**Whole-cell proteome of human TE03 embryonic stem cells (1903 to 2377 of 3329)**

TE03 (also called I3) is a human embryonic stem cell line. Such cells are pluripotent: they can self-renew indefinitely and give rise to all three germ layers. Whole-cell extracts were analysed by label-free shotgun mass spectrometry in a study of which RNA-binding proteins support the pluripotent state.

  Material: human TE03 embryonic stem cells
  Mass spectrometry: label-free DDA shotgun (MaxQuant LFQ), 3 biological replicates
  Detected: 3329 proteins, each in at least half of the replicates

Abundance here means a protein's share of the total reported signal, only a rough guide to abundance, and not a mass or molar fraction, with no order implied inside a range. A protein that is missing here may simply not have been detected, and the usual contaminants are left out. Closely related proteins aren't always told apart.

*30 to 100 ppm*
  CBR3 – Carbonyl reductase [NADPH] 3
  CERS2 – Ceramide synthase 2
  COX6A1 – Cytochrome c oxidase subunit 6A1, mitochondrial
  CYP51A1 – Lanosterol 14-alpha demethylase
  DDAH2 – Putative hydrolase DDAH2
  EIF2B4 – Translation initiation factor eIF2B subunit delta
  EPS15L1 – Epidermal growth factor receptor substrate 15-like 1
  GPX4 – Phospholipid hydroperoxide glutathione peroxidase GPX4
  GRPEL1 – GrpE protein homolog 1, mitochondrial
  KATNA1 – Katanin p60 ATPase-containing subunit A1
  LAMTOR3 – Ragulator complex protein LAMTOR3
  LSM12 – Protein LSM12
  MRPL3 – Large ribosomal subunit protein uL3m
  NAGA – Alpha-N-acetylgalactosaminidase
  NSF – Vesicle-fusing ATPase
  OGT – UDP-N-acetylglucosamine--peptide N-acetylglucosaminyltransferase 110 kDa subunit
  PPM1H – Protein phosphatase 1H
  PRPSAP1 – Phosphoribosyl pyrophosphate synthase-associated protein 1
  PTK7 – Inactive tyrosine-protein kinase 7
  PUM3 – Pumilio homolog 3
  SEC62 – Translocation protein SEC62
  SKIC2 – Superkiller complex protein 2
  SNAP23 – Synaptosomal-associated protein 23
  TBC1D15 – TBC1 domain family member 15
  UBR5 – E3 ubiquitin-protein ligase UBR5
  UFL1 – E3 UFM1-protein ligase 1

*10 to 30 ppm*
  AARSD1 – Alanyl-tRNA editing protein Aarsd1
  AATF – Protein AATF
  ABHD10 – Palmitoyl-protein thioesterase ABHD10, mitochondrial
  ACAD9 – Complex I assembly factor ACAD9, mitochondrial
  ACTBL2 – Beta-actin-like protein 2
  ACY1 – Aminoacylase-1
  ADI1 – Acireductone dioxygenase
  ADISSP – Adipose-secreted signaling protein
  AGFG1 – Arf-GAP domain and FG repeat-containing protein 1
  AGPAT1 – 1-acyl-sn-glycerol-3-phosphate acyltransferase alpha
  AIF1L – Allograft inflammatory factor 1-like
  AKAP17A – A-kinase anchor protein 17A
  AKAP8L – A-kinase anchor protein 8-like
  ALDH16A1 – Aldehyde dehydrogenase family 16 member A1
  ANTXR1 – Anthrax toxin receptor 1
  ANXA4 – Annexin A4
  AP2S1 – AP-2 complex subunit sigma
  AP3S1 – AP-3 complex subunit sigma-1
  APOO – MICOS complex subunit MIC26
  ARF6 – ADP-ribosylation factor 6
  ARFIP1 – Arfaptin-1
  ARHGAP8 – Rho GTPase-activating protein 8
  ARHGEF7 – Rho guanine nucleotide exchange factor 7
  ARL8B – ADP-ribosylation factor-like protein 8B
  ARMC6 – Armadillo repeat-containing protein 6
  ARSL – Arylsulfatase L
  ART4 – Ecto-ADP-ribosyltransferase 4
  ASPH – Aspartyl/asparaginyl beta-hydroxylase
  ASPSCR1 – Tether containing UBX domain for GLUT4
  ASRGL1 – Isoaspartyl peptidase/L-asparaginase
  ATF7IP – Activating transcription factor 7-interacting protein 1
  ATG3 – Ubiquitin-like-conjugating enzyme ATG3
  ATL2 – Atlastin-2
  ATP13A1 – Endoplasmic reticulum transmembrane helix translocase
  ATP5F1D – ATP synthase F(1) complex subunit delta, mitochondrial
  ATP6V1D – V-type proton ATPase subunit D
  BABAM2 – BRISC and BRCA1-A complex member 2
  BAG2 – BAG family molecular chaperone regulator 2
  BAG3 – BAG family molecular chaperone regulator 3
  BAX – Apoptosis regulator BAX
  BCKDHA – 2-oxoisovalerate dehydrogenase subunit alpha, mitochondrial
  BLM – RecQ-like DNA helicase BLM
  BPTF – Nucleosome-remodeling factor subunit BPTF
  BRD3 – Bromodomain-containing protein 3
  BST2 – Bone marrow stromal antigen 2
  C12orf57 – Protein C10
  CA2 – Carbonic anhydrase 2
  CAB39 – Calcium-binding protein 39
  CACNA2D1 – Voltage-dependent calcium channel subunit alpha-2/delta-1
  CBL – E3 ubiquitin-protein ligase CBL
  CCDC25 – Coiled-coil domain-containing protein 25
  CD59 – CD59 glycoprotein
  CDC73 – Parafibromin
  CDK11B/CDK11A – Cyclin-dependent kinase 11B
  CDK2 – Cyclin-dependent kinase 2
  CDK6 – Cyclin-dependent kinase 6
  CDKN2AIPNL – CDKN2AIP N-terminal-like protein
  CHAMP1 – Chromosome alignment-maintaining phosphoprotein 1
  CHMP1A – Charged multivesicular body protein 1a
  CHMP5 – Charged multivesicular body protein 5
  CHP1 – Calcineurin B homologous protein 1
  CIAO1 – Probable cytosolic iron-sulfur protein assembly protein CIAO1
  CLTB – Clathrin light chain B
  CLUH – Clustered mitochondria protein homolog
  CNPY3 – Protein canopy homolog 3
  COASY – Bifunctional coenzyme A synthase
  COL6A1 – Collagen alpha-1(VI) chain
  COMT – Catechol O-methyltransferase
  CPD – Carboxypeptidase D
  CPPED1 – Serine/threonine-protein phosphatase CPPED1
  CRK – Adapter molecule crk
  CSK – Tyrosine-protein kinase CSK
  CTNNA2 – Catenin alpha-2
  CTR9 – RNA polymerase-associated protein CTR9 homolog
  CWC27 – Spliceosome-associated protein CWC27 homolog
  CYRIB – CYFIP-related Rac1 interactor B
  DARS2 – Aspartate--tRNA ligase, mitochondrial
  DCTN3 – Dynactin subunit 3
  DDI2 – Protein DDI1 homolog 2
  DDX20 – Probable ATP-dependent RNA helicase DDX20
  DDX24 – ATP-dependent RNA helicase DDX24
  DDX50 – ATP-dependent RNA helicase DDX50
  DDX52 – Probable ATP-dependent RNA helicase DDX52
  DDX54 – ATP-dependent RNA helicase DDX54
  DEFA3/DEFA1 – Neutrophil defensin 3
  DGLUCY – D-glutamate cyclase, mitochondrial
  DHRS7 – Dehydrogenase/reductase SDR family member 7
  DIS3 – Exosome complex exonuclease RRP44
  DNAJC11 – DnaJ homolog subfamily C member 11
  DNAJC19 – Mitochondrial import inner membrane translocase subunit TIM14
  DNAJC3 – DnaJ homolog subfamily C member 3
  DNAJC7 – DnaJ homolog subfamily C member 7
  DNPH1 – 5-hydroxymethyl-dUMP N-hydrolase
  DOCK7 – Dedicator of cytokinesis protein 7
  DPM1 – Dolichol-phosphate mannosyltransferase subunit 1
  DRG2 – Developmentally-regulated GTP-binding protein 2
  DTNB/DTNA – Dystrobrevin beta
  DYNLL2 – Dynein light chain 2, cytoplasmic
  EFL1 – Elongation factor-like GTPase 1
  EIF2B2 – Translation initiation factor eIF2B subunit beta
  EIF2B3 – Translation initiation factor eIF2B subunit gamma
  EIF2B5 – Translation initiation factor eIF2B subunit epsilon
  ELAC2 – Zinc phosphodiesterase ELAC protein 2
  EMC7 – Endoplasmic reticulum membrane protein complex subunit 7
  ENSA – Alpha-endosulfine
  EP300/CREBBP – Histone acetyltransferase p300
  EPN1 – Epsin-1
  EXOSC2 – Exosome complex component RRP4
  EXOSC3 – Exosome complex component RRP40
  EXOSC6 – Exosome complex component MTR3
  EXOSC7 – Exosome complex component RRP42
  EXOSC9 – Exosome complex component RRP45
  FADD – FAS-associated death domain protein
  FAF1 – FAS-associated factor 1
  FAH – Fumarylacetoacetase
  FAM3C – Protein FAM3C
  FAM50A – Protein FAM50A
  FDXR – NADPH:adrenodoxin oxidoreductase, mitochondrial
  FGD4 – FYVE, RhoGEF and PH domain-containing protein 4
  FGF2 – Fibroblast growth factor 2
  FLAD1 – FAD synthase
  FLII – Protein flightless-1 homolog
  FNBP1L – Formin-binding protein 1-like
  FNTA – Protein farnesyltransferase/geranylgeranyltransferase type-1 subunit alpha
  FSD1 – Fibronectin type III and SPRY domain-containing protein 1
  GABARAPL2/GABARAPL1 – Gamma-aminobutyric acid receptor-associated protein-like 2
  GALE – UDP-glucose 4-epimerase
  GALNT2 – Polypeptide N-acetylgalactosaminyltransferase 2
  GALNT7 – N-acetylgalactosaminyltransferase 7
  GATAD2A – Transcriptional repressor p66-alpha
  GATM – Glycine amidinotransferase, mitochondrial
  GCDH – Glutaryl-CoA dehydrogenase, mitochondrial
  GCLC – Glutamate--cysteine ligase catalytic subunit
  GDF3 – Growth/differentiation factor 3
  GEMIN4 – Gem-associated protein 4
  GHITM – Growth hormone-inducible transmembrane protein
  GIGYF2 – GRB10-interacting GYF protein 2
  GLMN – Glomulin
  GMDS – GDP-mannose 4,6 dehydratase
  GNA13 – Guanine nucleotide-binding protein subunit alpha-13
  GNAI3 – Guanine nucleotide-binding protein G(i) subunit alpha-3
  GNAQ – Guanine nucleotide-binding protein G(q) subunit alpha
  GNG12 – Guanine nucleotide-binding protein G(I)/G(S)/G(O) subunit gamma-12
  GNPNAT1 – Glucosamine 6-phosphate N-acetyltransferase
  GNS – N-acetylglucosamine-6-sulfatase
  GOLGA2 – Golgin subfamily A member 2
  GOLM1 – Golgi membrane protein 1
  GOSR1 – Golgi SNAP receptor complex member 1
  GRSF1 – G-rich sequence factor 1
  GSK3B – Glycogen synthase kinase-3 beta
  GTF2F1 – General transcription factor IIF subunit 1
  GTF3C2 – General transcription factor 3C polypeptide 2
  GUK1 – Guanylate kinase
  GYS1 – Glycogen [starch] synthase, muscle
  HDHD2 – Haloacid dehalogenase-like hydrolase domain-containing protein 2
  HEBP1 – Heme-binding protein 1
  HEXA – Beta-hexosaminidase subunit alpha
  HIKESHI – Protein Hikeshi
  HMGA2 – High mobility group protein HMGI-C
  HMOX1 – Heme oxygenase 1
  HMOX2 – Heme oxygenase 2
  HSDL2 – Hydroxysteroid dehydrogenase-like protein 2
  HTATSF1 – 17S U2 SnRNP complex component HTATSF1
  IDO1 – Indoleamine 2,3-dioxygenase 1
  IFITM2 – Interferon-induced transmembrane protein 2
  IFT27 – Intraflagellar transport protein 27 homolog
  ILKAP – Integrin-linked kinase-associated serine/threonine phosphatase 2C
  INF2 – Inverted formin-2
  IPO11 – Importin-11
  IRF3 – Interferon regulatory factor 3
  ITGA6 – Integrin alpha-6
  ITSN1 – Intersectin-1
  KIF20A – Kinesin-like protein KIF20A
  KNOP1 – Lysine-rich nucleolar protein 1
  LAMB2 – Laminin subunit beta-2
  LANCL1 – Glutathione S-transferase LANCL1
  LIMA1 – LIM domain and actin-binding protein 1
  LIPA – Lysosomal acid lipase/cholesteryl ester hydrolase
  LRP1 – Prolow-density lipoprotein receptor-related protein 1
  LRWD1 – Leucine-rich repeat and WD repeat-containing protein 1
  LSM1 – U6 snRNA-associated Sm-like protein LSm1
  LSM14A – Protein LSM14 homolog A
  LSS – Lanosterol synthase
  LUC7L – Putative RNA-binding protein Luc7-like 1
  LYPLAL1 – Lysophospholipase-like protein 1
  MACROD1 – ADP-ribose glycohydrolase MACROD1
  MAD2L2 – Mitotic spindle assembly checkpoint protein MAD2B
  MAL2 – Protein MAL2
  MAN2A1 – Alpha-mannosidase 2
  MAVS – Mitochondrial antiviral-signaling protein
  MAZ – Myc-associated zinc finger protein
  MBOAT7 – Membrane-bound acylglycerophosphatidylinositol O-acyltransferase MBOAT7
  MCFD2 – Multiple coagulation factor deficiency protein 2
  MFGE8 – Lactadherin
  MICAL1 – [F-actin]-monooxygenase MICAL1
  MICOS13 – MICOS complex subunit MIC13
  MMUT – Methylmalonyl-CoA mutase, mitochondrial
  MPDU1 – Mannose-P-dolichol utilization defect 1 protein
  MPHOSPH10 – U3 small nucleolar ribonucleoprotein protein MPP10
  MPI – Mannose-6-phosphate isomerase
  MRPL10 – Large ribosomal subunit protein uL10m
  MRPL13 – Large ribosomal subunit protein uL13m
  MRPL15 – Large ribosomal subunit protein uL15m
  MRPL16 – Large ribosomal subunit protein uL16m
  MRPL19 – Large ribosomal subunit protein bL19m
  MRPL37 – Large ribosomal subunit protein mL37
  MRPL39 – Large ribosomal subunit protein mL39
  MRPL44 – Large ribosomal subunit protein mL44
  MRPS17 – Small ribosomal subunit protein uS17m
  MRPS2 – Small ribosomal subunit protein uS2m
  MRPS22 – Small ribosomal subunit protein mS22
  MRPS23 – Small ribosomal subunit protein mS23
  MRPS27 – Small ribosomal subunit protein mS27
  MRPS30 – Large ribosomal subunit protein mL65
  MRPS33 – Small ribosomal subunit protein mS33
  MRPS35 – Small ribosomal subunit protein mS35
  MRPS5 – Small ribosomal subunit protein uS5m
  MRS2 – Magnesium transporter MRS2 homolog, mitochondrial
  MSMO1 – Methylsterol monooxygenase 1
  MT-ATP8 – ATP synthase F(0) complex subunit 8
  MYADM – Myeloid-associated differentiation marker
  MYCBP – c-Myc-binding protein
  MYO1B – Unconventional myosin-Ib
  MYO1E – Unconventional myosin-Ie
  NAGLU – Alpha-N-acetylglucosaminidase
  NAPRT – Nicotinate phosphoribosyltransferase
  NCAPG – Condensin complex subunit 3
  NCKAP1 – Nck-associated protein 1
  NCSTN – Nicastrin
  NDC1 – Nucleoporin NDC1
  NDUFA2 – NADH dehydrogenase [ubiquinone] 1 alpha subcomplex subunit 2
  NDUFA3 – NADH dehydrogenase [ubiquinone] 1 alpha subcomplex subunit 3
  NDUFA6 – NADH dehydrogenase [ubiquinone] 1 alpha subcomplex subunit 6
  NDUFAF7 – Protein arginine methyltransferase NDUFAF7, mitochondrial
  NDUFB11 – NADH dehydrogenase [ubiquinone] 1 beta subcomplex subunit 11, mitochondrial
  NDUFB4 – NADH dehydrogenase [ubiquinone] 1 beta subcomplex subunit 4
  NDUFS5 – NADH dehydrogenase [ubiquinone] iron-sulfur protein 5
  NDUFS8 – NADH dehydrogenase [ubiquinone] iron-sulfur protein 8, mitochondrial
  NECTIN2 – Nectin-2
  NELFB – Negative elongation factor B
  NELFCD – Negative elongation factor C/D
  NGDN – Neuroguidin
  NHLRC2 – NHL repeat-containing protein 2
  NIFK – MKI67 FHA domain-interacting nucleolar phosphoprotein
  NIP7 – 60S ribosome subunit biogenesis protein NIP7 homolog
  NIT1 – Deaminated glutathione amidase
  NOC3L – Nucleolar complex protein 3 homolog
  NOC4L – Nucleolar complex protein 4 homolog
  NOP9 – Nucleolar protein 9
  NRAS – GTPase NRas
  NRBP1 – Nuclear receptor-binding protein
  NRDC – Nardilysin
  NT5DC2 – 5'-nucleotidase domain-containing protein 2
  NUBP2 – Cytosolic Fe-S cluster assembly factor NUBP2
  NUCKS1 – Nuclear ubiquitous casein and cyclin-dependent kinase substrate 1
  NUDT4 – Diphosphoinositol polyphosphate phosphohydrolase 2
  NUP153 – Nuclear pore complex protein Nup153
  NUP214 – Nuclear pore complex protein Nup214
  NUP35 – Nucleoporin NUP35
  NUP37 – Nucleoporin Nup37
  NUP58 – Nucleoporin p58/p45
  NXF1 – Nuclear RNA export factor 1
  OARD1 – ADP-ribose glycohydrolase OARD1
  OCLN – Occludin
  OPTN – Optineurin
  ORC3 – Origin recognition complex subunit 3
  OSBP – Oxysterol-binding protein 1
  OSBPL8 – Oxysterol-binding protein-related protein 8
  OSTF1 – Osteoclast-stimulating factor 1
  OXA1L – Mitochondrial inner membrane protein OXA1L
  PAK1IP1 – p21-activated protein kinase-interacting protein 1
  PARN – Poly(A)-specific ribonuclease PARN
  PAWR – PRKC apoptosis WT1 regulator protein
  PCCB – Propionyl-CoA carboxylase beta chain, mitochondrial
  PCNP – PEST proteolytic signal-containing nuclear protein
  PDCD2L – Programmed cell death protein 2-like
  PDCL3 – Phosducin-like protein 3
  PDE12 – 2',5'-phosphodiesterase 12
  PDLIM7 – PDZ and LIM domain protein 7
  PDXDC1 – Pyridoxal-dependent decarboxylase domain-containing protein 1
  PDZD11 – PDZ domain-containing protein 11
  PHF6 – PHD finger protein 6
  PIR – Pirin
  PITHD1 – PITH domain-containing protein 1
  PLBD2 – Putative phospholipase B-like 2
  PLCG1 – 1-phosphatidylinositol 4,5-bisphosphate phosphodiesterase gamma-1
  PLOD1 – Procollagen-lysine,2-oxoglutarate 5-dioxygenase 1
  PLOD2 – Procollagen-lysine,2-oxoglutarate 5-dioxygenase 2
  PLS1 – Plastin-1
  PMM2 – Phosphomannomutase 2
  PNKP – Bifunctional polynucleotide phosphatase/kinase
  POLA1 – DNA polymerase alpha catalytic subunit
  POLA2 – DNA polymerase alpha subunit B
  POLD2 – DNA polymerase delta subunit 2
  POLDIP2 – Polymerase delta-interacting protein 2
  POLR1C – DNA-directed RNA polymerases I and III subunit RPAC1
  POLR2J/POLR2J3/POLR2J2 – DNA-directed RNA polymerase II subunit RPB11-a
  POP1 – Ribonucleases P/MRP protein subunit POP1
  PPAN – Suppressor of SWI4 1 homolog
  PPIL4 – Peptidyl-prolyl cis-trans isomerase-like 4
  PPME1 – Protein phosphatase methylesterase 1
  PPP1R8 – Nuclear inhibitor of protein phosphatase 1
  PPP2R1B – Serine/threonine-protein phosphatase 2A 65 kDa regulatory subunit A beta isoform
  PPP2R5E – Serine/threonine-protein phosphatase 2A 56 kDa regulatory subunit epsilon isoform
  PPP4C – Serine/threonine-protein phosphatase 4 catalytic subunit
  PPP4R2 – Serine/threonine-protein phosphatase 4 regulatory subunit 2
  PPP4R3A – Serine/threonine-protein phosphatase 4 regulatory subunit 3A
  PPWD1 – Peptidylprolyl isomerase domain and WD repeat-containing protein 1
  PQBP1 – Polyglutamine-binding protein 1
  PRIM1 – DNA primase small subunit
  PRIM2 – DNA primase large subunit
  PRKAR1A – cAMP-dependent protein kinase type I-alpha regulatory subunit
  PRKCI – Protein kinase C iota type
  PRMT3 – Protein arginine N-methyltransferase 3
  PRPF3 – U4/U6 small nuclear ribonucleoprotein Prp3
  PRPF38B – Pre-mRNA-splicing factor 38B
  PRXL2A – Peroxiredoxin-like 2A
  PSMB9 – Proteasome subunit beta type-9
  PSMF1 – Proteasome inhibitor PI31 subunit
  PSMG3 – Proteasome assembly chaperone 3
  PTGES2 – Prostaglandin E synthase 2
  PTMA – Prothymosin alpha
  PTP4A2/PTP4A1 – Protein tyrosine phosphatase type IVA 2
  PTPN23 – Tyrosine-protein phosphatase non-receptor type 23
  PUM1 – Pumilio homolog 1
  PUS7 – Pseudouridylate synthase 7 homolog
  PWP1 – Periodic tryptophan protein 1 homolog
  PYCARD – Apoptosis-associated speck-like protein containing a CARD
  PYCR2 – Pyrroline-5-carboxylate reductase 2
  QTRT1 – Queuine tRNA-ribosyltransferase catalytic subunit 1
  QTRT2 – Queuine tRNA-ribosyltransferase accessory subunit 2
  RAB34 – Ras-related protein Rab-34
  RAB3GAP2 – Rab3 GTPase-activating protein non-catalytic subunit
  RAB5B – Ras-related protein Rab-5B
  RBM15 – RNA-binding protein 15
  RBM17 – Splicing factor 45
  RBM26 – RNA-binding protein 26
  RBM28 – RNA-binding protein 28
  RBM47 – RNA-binding protein 47
  RBPJ – Recombining binding protein suppressor of hairless
  RBPMS2 – RNA-binding protein with multiple splicing 2
  RCN3 – Reticulocalbin-3
  RDX – Radixin
  RHEB – GTP-binding protein Rheb
  RMDN1 – Regulator of microtubule dynamics protein 1
  RNF114 – E3 ubiquitin-protein ligase RNF114
  RNF2 – E3 ubiquitin-protein ligase RING2
  RPL7L1 – Ribosomal protein uL30-like
  RPP30 – Ribonuclease P protein subunit p30
  RRAGC/RRAGD – Ras-related GTP-binding protein C
  RRM2 – Ribonucleoside-diphosphate reductase subunit M2
  RSF1 – Remodeling and spacing factor 1
  RUFY1 – RUN and FYVE domain-containing protein 1
  SAFB2 – Scaffold attachment factor B2
  SCAMP2 – Secretory carrier-associated membrane protein 2
  SCO1 – Protein SCO1 homolog, mitochondrial
  SCRN2 – Secernin-2
  SDF4 – 45 kDa calcium-binding protein
  SEC22B – Vesicle-trafficking protein SEC22b
  SEC24A – Protein transport protein Sec24A
  SEC61B – Protein transport protein Sec61 subunit beta
  SEC61G – Protein transport protein Sec61 subunit gamma
  SELENOF – Selenoprotein F
  SH3GLB1 – Endophilin-B1
  SH3GLB2 – Endophilin-B2
  SH3PXD2B – SH3 and PX domain-containing protein 2B
  SHMT1 – Serine hydroxymethyltransferase, cytosolic
  SHTN1 – Shootin-1
  SIRT1 – NAD-dependent protein deacetylase sirtuin-1
  SLC11A2 – Natural resistance-associated macrophage protein 2
  SLC12A2 – Solute carrier family 12 member 2
  SLC1A5 – Neutral amino acid transporter B(0)
  SLC25A20 – Mitochondrial carnitine/acylcarnitine carrier protein
  SLC6A6 – Sodium- and chloride-dependent taurine transporter
  SLTM – SAFB-like transcription modulator
  SMARCAD1 – SWI/SNF-related matrix-associated actin-dependent regulator of chromatin subfamily A containing DEAD/H box 1
  SMARCC2 – SWI/SNF complex subunit SMARCC2
  SMARCD1 – SWI/SNF-related matrix-associated actin-dependent regulator of chromatin subfamily D member 1
  SMNDC1 – Survival of motor neuron-related-splicing factor 30
  SMPD4 – Sphingomyelin phosphodiesterase 4
  SNX27 – Sorting nexin-27
  SOX2 – Transcription factor SOX-2
  SPARC – SPARC
  SPATS2L – SPATS2-like protein
  SPIN1 – Spindlin-1
  SRPK1 – SRSF protein kinase 1
  SRPRA – Signal recognition particle receptor subunit alpha
  SSU72 – RNA polymerase II subunit A C-terminal domain phosphatase SSU72
  STAM – Signal transducing adapter molecule 1
  STAT2 – Signal transducer and activator of transcription 2
  STK24 – Serine/threonine-protein kinase 24
  STRN3 – Striatin-3
  STX6 – Syntaxin-6
  STXBP2 – Syntaxin-binding protein 2
  SUCLG2 – Succinate--CoA ligase [GDP-forming] subunit beta, mitochondrial
  SUN1 – SUN domain-containing protein 1
  SUPT6H – Transcription elongation factor SPT6
  TACO1 – Translational activator of cytochrome c oxidase 1
  TBC1D23 – TBC1 domain family member 23
  TES – Testin
  TEX10 – Testis-expressed protein 10
  TGFBI – Transforming growth factor-beta-induced protein ig-h3
  THOC1 – THO complex subunit 1
  THOC6 – THO complex subunit 6
  TLE3 – Transducin-like enhancer protein 3
  TM9SF1 – Transmembrane 9 superfamily member 1
  TMED4 – Transmembrane emp24 domain-containing protein 4
  TMED5 – Transmembrane emp24 domain-containing protein 5
  TMEM245 – Transmembrane protein 245
  TMEM97 – Sigma intracellular receptor 2
  TMTC3 – Protein O-mannosyl-transferase TMTC3
  TMX3 – Protein disulfide-isomerase TMX3
  TOMM34 – Mitochondrial import receptor subunit TOM34
  TOMM6 – Mitochondrial import receptor subunit TOM6 homolog
  TOMM7 – Mitochondrial import receptor subunit TOM7 homolog
  TP53 – Cellular tumor antigen p53
  TRIOBP – TRIO and F-actin-binding protein
  TRIP12 – E3 ubiquitin-protein ligase TRIP12
  TSG101 – Tumor susceptibility gene 101 protein
  TSPAN14 – Tetraspanin-14
  TSR1 – Pre-rRNA-processing protein TSR1 homolog
  TTC4 – Tetratricopeptide repeat protein 4
  TUBB4A – Tubulin beta-4A chain
  TXLNA – Alpha-taxilin
  TXLNG – Gamma-taxilin
  UBA5 – Ubiquitin-like modifier-activating enzyme 5
  UBQLN4 – Ubiquilin-4
  UBXN4 – UBX domain-containing protein 4
  UFC1 – Ubiquitin-fold modifier-conjugating enzyme 1
  UGT3A2 – UDP-glucuronosyltransferase 3A2
  UQCRQ – Cytochrome b-c1 complex subunit 8
  USP48 – Ubiquitin carboxyl-terminal hydrolase 48
  VAC14 – Protein VAC14 homolog
  VKORC1 – Vitamin K epoxide reductase complex subunit 1
  WASHC4 – WASH complex subunit 4
  WASHC5 – WASH complex subunit 5
  WDR44 – WD repeat-containing protein 44
  WDR75 – WD repeat-containing protein 75
  WNK1 – Serine/threonine-protein kinase WNK1
  XPO4 – Exportin-4
  XRCC1 – DNA repair protein XRCC1
  YKT6 – Synaptobrevin homolog YKT6
  YTHDF3/YTHDF1 – YTH domain-containing family protein 3
  ZC3H14 – Zinc finger CCCH domain-containing protein 14
  ZC3HAV1 – Zinc finger CCCH-type antiviral protein 1
  ZMYM3 – Zinc finger MYM-type protein 3
  ZNF483 – Zinc finger protein 483
  ZNF532 – Zinc finger protein 532
  ZNF687 – Zinc finger protein 687